## SLC20A2 (Sodium-dependent phosphate transporter 2) in Homo sapiens (entries 1 to 169 of 338)

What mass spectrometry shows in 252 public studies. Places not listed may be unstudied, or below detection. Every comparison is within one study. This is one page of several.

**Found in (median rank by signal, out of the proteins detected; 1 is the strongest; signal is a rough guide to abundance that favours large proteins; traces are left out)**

  right atrial appendage | no. 65 of 3900 (1 study)
  thoracic aorta | no. 470 of 6800 (1 study)
  thyroid gland | no. 660 of 4000 (1 study)
  bone marrow mesenchymal stromal cells | no. 1100 of 5800 (1 study)
  bronchial epithelial cells (Homo sapiens with Severe acute respiratory syndrome coronavirus 2) | no. 1400 of 5400 (1 study)
  cancer cell lines | no. 1600 of 7300 (1 study)
  anterior lens capsule | no. 1600 of 5500 (1 study)
  soleus muscle | no. 1500 of 4700 (2 studies, 770 to 2100)
  meningioma | no. 990 of 2100 (1 study)
  bronchial epithelial cells (Homo sapiens with Severe acute respiratory syndrome-related coronavirus) | no. 1600 of 5400 (1 study)
  glioblastoma | no. 2000 of 8300 (2 studies, 1100 to 2800)
  meninges | no. 1100 of 2400 (1 study)
  iPSC-derived retinal pigment epithelium | no. 1900 of 7600 (1 study)
  urothelial cells | no. 2200 of 7500 (1 study)
  urothelial cells (Homo sapiens with BK polyomavirus) | no. 2300 of 7500 (1 study)
  iPSC-derived myoblasts | no. 2100 of 5700 (1 study)
  N/TERT-1 keratinocytes | no. 2300 of 6900 (1 study)
  bronchial epithelial cells | no. 1900 of 4600 (2 studies, 1700 to 2200)
  HPAF-II cells | no. 1700 of 3800 (2 studies, 1600 to 1900)
  iPSC-derived cardiac cells | no. 2400 of 6800 (1 study)
  trophoblast stem cells | no. 2100 of 5200 (2 studies, 1400 to 2800)
  keratinocytes | no. 1900 of 4100 (4 studies, 1800 to 2700)
  HGEK-16 gingival keratinocytes (Homo sapiens with Aggregatibacter aphrophilus with Aggregatibacter actinomycetemcomitans) | no. 1700 of 3300 (1 study)
  HGEK-16 gingival keratinocytes (Homo sapiens with Aggregatibacter aphrophilus) | no. 1700 of 3300 (1 study)
  muscle-tendon tissue | no. 1700 of 3000 (1 study)
  HGEK-16 gingival keratinocytes | no. 1700 of 3100 (1 study)
  hepatic stellate cells | no. 2500 of 6400 (1 study)
  retinal pigment epithelium | no. 2700 of 7100 (1 study)
  iPSC-derived cardiomyocytes | no. 2500 of 6300 (4 studies, 2000 to 4100)
  HGEK-16 gingival keratinocytes (Homo sapiens with Aggregatibacter actinomycetemcomitans) | no. 1900 of 3300 (1 study)
  cerebellum | no. 2000 of 3700 (1 study)
  THP-1 macrophages | no. 2400 of 5100 (2 studies, 1600 to 3200)
  OE33 cells | no. 2000 of 3700 (1 study)
  heart | no. 2200 of 4200 (1 study)
  Capan-2 cells | no. 2400 of 4900 (1 study)
  hippocampus | no. 2500 of 5300 (1 study)
  HFF-1 cells | no. 2500 of 5400 (1 study)
  Huh7 cells (Homo sapiens with SARS coronavirus) | no. 2800 of 6500 (1 study)
  AML cells | no. 2900 of 6600 (1 study)
  hepatocyte-like cells | no. 2000 of 3300 (1 study)
  substantia nigra | no. 2500 of 5000 (2 studies, 1900 to 3200)
  right atrium | no. 2600 of 5200 (2 studies, 2400 to 2800)
  olfactory bulb | no. 2100 of 3300 (1 study)
  interventricular septum | no. 2700 of 5400 (1 study)
  left atrium | no. 2700 of 5300 (1 study)
  ovarian clear cell carcinoma cells | no. 2900 of 6100 (1 study)
  Huh7 cells (Homo sapiens with Severe acute respiratory syndrome coronavirus 2) | no. 3300 of 7600 (1 study)
  left ventricle | no. 3000 of 6200 (3 studies, 3000 to 3300)
  brainstem | no. 2400 of 4000 (1 study)
  Huh7 cells | no. 3400 of 7900 (6 studies, 1500 to 5100)
  OVCAR-8 cells | no. 3100 of 6300 (2 studies, 2500 to 3600)
  Ewing sarcoma cells | no. 3300 of 7300 (1 study)
  iPSC-derived astrocytes (Homo sapiens with JC polyomavirus) | no. 3400 of 7600 (1 study)
  proximal tubular epithelial cells | no. 3100 of 6400 (1 study)
  OVCAR-3 cells | no. 3700 of 8700 (2 studies)
  Huh7 cells (Homo sapiens with MERS coronavirus) | no. 3300 of 6900 (1 study)
  hepatocytes | no. 2900 of 5200 (2 studies, 2300 to 3500)
  synovial fibroblasts | no. 3100 of 6000 (1 study)
  Hs 578T cells | no. 3100 of 5800 (1 study)
  CA1 region of hippocampus | no. 3000 of 5300 (1 study)
  HFFF2 cells | no. 3300 of 6700 (1 study)
  kidney tubular epithelial cells | no. 4000 of 9200 (1 study)
  jejunal enterocytes | no. 3300 of 6200 (1 study)
  foreskin fibroblasts | no. 4000 of 9000 (1 study)
  ovarian tumor | no. 3300 of 6400 (1 study)
  cerebral cortex | no. 3300 of 6200 (2 studies, 3100 to 3600)
  prefrontal cortex | no. 4000 of 8500 (1 study)
  MDA-MB-468 cells | no. 4400 of 11000 (1 study)
  Calu-3 cells | no. 3700 of 7400 (2 studies, 3400 to 4000)
  THP-1 cells | no. 3100 of 5100 (2 studies, 2100 to 4000)
  A1847 cells | no. 2900 of 4400 (1 study)
  temporal cortex | no. 3000 of 4800 (2 studies, 2800 to 3200)
  astrocytes | no. 3200 of 5600 (1 study)
  iPSC-derived cardioids | no. 2900 of 4600 (1 study)
  head and neck squamous cell carcinoma tumor | no. 4200 of 9200 (1 study)
  entorhinal cortex | no. 3000 of 4800 (1 study)
  cardiac organoids | no. 3200 of 5200 (2 studies, 2400 to 3900)
  limbal epithelial stem cells | no. 2800 of 4100 (1 study)
  EGI-1 cells | no. 3400 of 5800 (1 study)
  Hep3B2.1-7 cells | no. 3700 of 6600 (1 study)
  RKO cells | no. 3900 of 7300 (1 study)
  BT-549 cells | no. 3800 of 7000 (1 study)
  mammary xenograft tumor (Homo sapiens with Mus musculus) | no. 4200 of 8300 (1 study)
  NIH:OVCAR-3 cells | no. 3300 of 4900 (1 study)
  jejunal enteroids | no. 3800 of 6700 (1 study)
  mesangial cells | no. 3900 of 6800 (1 study)
  white matter | no. 3900 of 6900 (1 study)
  Calu-3 cells (Homo sapiens with Severe acute respiratory syndrome coronavirus 2) | no. 4100 of 7400 (3 studies, 3300 to 4400)
  astrocytes (Homo sapiens with Severe acute respiratory syndrome coronavirus 2) | no. 3600 of 5600 (1 study)
  iPSC-derived astrocytes | no. 4000 of 6900 (3 studies, 3200 to 4900)
  RD cells | no. 4200 of 7700 (2 studies, 3300 to 5100)
  HFFF-TERT fibroblasts (Homo sapiens with Human betaherpesvirus 5) | no. 4300 of 7800 (1 study)
  ARPE-19 cells | no. 4400 of 8300 (1 study)
  glioma stem cells | no. 4500 of 8500 (2 studies, 3200 to 5700)
  SU.86.86 cells | no. 4300 of 7900 (1 study)
  astrocytes (Homo sapiens with Human immunodeficiency virus 1 with Severe acute respiratory syndrome coronavirus 2) | no. 3600 of 5600 (1 study)
  MIA PaCa-2 cells | no. 4600 of 8600 (1 study)
  kidney | no. 3900 of 6400 (1 study)
  cholangiocytes | no. 4300 of 7500 (1 study)
  colorectal cancer organoids | no. 3900 of 6200 (1 study)
  CD4+ T cells | no. 4400 of 7700 (2 studies, 3400 to 5400)
  293T cells (Homo sapiens with Severe acute respiratory syndrome coronavirus 2) | no. 4300 of 7600 (1 study)
  293T cells | no. 4400 of 7600 (1 study)
  dermal fibroblasts | no. 3800 of 5900 (1 study)
  LM2 cells | no. 4400 of 7400 (1 study)
  Flp-In T-REx 293 cells | no. 4700 of 8300 (1 study)
  iPSC-derived endothelial cells | no. 4200 of 6700 (1 study)
  HMC3 cells | no. 4600 of 8100 (2 studies, 3800 to 5400)
  Caco-2 cells (Homo sapiens with Severe acute respiratory syndrome coronavirus 2) | no. 4400 of 7400 (1 study)
  Caco-2 cells | no. 4400 of 7400 (1 study)
  osteoblasts | no. 4400 of 7100 (1 study)
  RCC4 cells | no. 4100 of 6300 (1 study)
  HaCaT cells | no. 4800 of 8400 (3 studies, 4100 to 4900)
  fibroblasts | no. 4500 of 7300 (3 studies, 3700 to 4700)
  SNU-423 cells | no. 4300 of 6600 (1 study)
  A549 cells (Homo sapiens with Influenza A virus) | no. 5000 of 8800 (2 studies, 4500 to 5500)
  HepG2 cells | no. 4600 of 7500 (8 studies, middle half 4200 to 5100)
  embryonic stem cells | no. 5100 of 9300 (2 studies, 4500 to 5800)
  HT-1080 cells | no. 4900 of 8500 (2 studies, 4700 to 5100)
  induced hepatocytes | no. 4100 of 5900 (1 study)
  NB1 cells | no. 4900 of 8300 (2 studies, 3800 to 6000)
  HaCaT cells (Homo sapiens with Human alphaherpesvirus 1) | no. 4400 of 6600 (1 study)
  HFFF-TERT fibroblasts (Homo sapiens with human cytomegalovirus) | no. 4600 of 7300 (1 study)
  HCT116 cells | no. 4900 of 8300 (7 studies, 2100 to 6700)
  myocardium | no. 4200 of 6000 (1 study)
  1BR3-hTERT cells | no. 4700 of 7400 (1 study)
  A673 cells | no. 4300 of 6300 (1 study)
  bone marrow mesenchymal stem cells | no. 4600 of 7100 (1 study)
  T-REx-293 cells | no. 5200 of 8900 (1 study)
  MEG-01 cells | no. 4700 of 7400 (1 study)
  embryoid bodies | no. 5400 of 9500 (1 study)
  MCF10A cells | no. 4700 of 7300 (4 studies, 2700 to 5300)
  fibroblasts (Homo sapiens with Murine respirovirus) | no. 4700 of 7300 (1 study)
  H441 cells | no. 4900 of 7700 (2 studies, 4700 to 5100)
  IMR-90 cells | no. 5100 of 8500 (1 study)
  skin fibroblasts | no. 4800 of 7300 (2 studies, 3700 to 5800)
  induced pluripotent stem cells | no. 5000 of 8100 (3 studies, 2900 to 5400)
  valve interstitial cells | no. 4900 of 7600 (1 study)
  HEK293T cells | no. 5500 of 9600 (3 studies, 4300 to 6600)
  iPSC-derived neurons | no. 4600 of 6600 (1 study)
  HAP1 cells | no. 4800 of 7100 (1 study)
  VCaP cells | no. 4800 of 7100 (1 study)
  EBC-1 cells | no. 4800 of 7100 (1 study)
  pancreatic neuroendocrine neoplasm | no. 4800 of 7000 (1 study)
  HFFF2 cells (Homo sapiens with Human betaherpesvirus 5) | no. 4700 of 6800 (1 study)
  U-87 MG cells | no. 4900 of 7400 (1 study)
  NCI-H929 cells | no. 5300 of 8500 (1 study)
  placenta barrier model | no. 4800 of 7000 (1 study)
  A431 cells | no. 5100 of 7900 (1 study)
  LS1034 cells | no. 5200 of 7900 (1 study)
  SW480 cells | no. 5500 of 8800 (2 studies, 5300 to 5700)
  A549 cells | no. 5000 of 7400 (3 studies, 4500 to 5600)
  gastric cancer cell lines | no. 5100 of 7500 (1 study)
  SNU-C5 cells | no. 5300 of 8000 (1 study)
  SNU-C5 cells (Homo sapiens with Escherichia coli) | no. 5700 of 9100 (1 study)
  BE(2)-C cells | no. 5200 of 7400 (1 study)
  LS180 cells | no. 6400 of 11000 (1 study)
  colorectal tumor | no. 6200 of 10000 (1 study)
  D283 Med cells | no. 6000 of 9600 (1 study)
  DLD-1 cells | no. 6000 of 9300 (2 studies, 5700 to 6400)
  lentoid bodies | no. 5900 of 8700 (1 study)
  MCF7 cells | no. 5900 of 8600 (3 studies, 5100 to 6200)
  1321N1 cells | no. 7000 of 11000 (1 study)
  HT-29 cells | no. 6500 of 9400 (2 studies, 6300 to 6800)
  SK-MEL-28 cells | no. 7200 of 11000 (1 study)

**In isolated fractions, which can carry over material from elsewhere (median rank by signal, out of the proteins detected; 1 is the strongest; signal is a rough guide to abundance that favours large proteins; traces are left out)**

  OVCAR-8 cells, cell surface | no. 160 of 1300 (1 study)
  myoblasts, membranes | no. 380 of 3000 (1 study)
  MRC-5 cells, membranes | no. 380 of 2800 (1 study)
  N/TERT keratinocytes, cell surface | no. 430 of 2800 (1 study)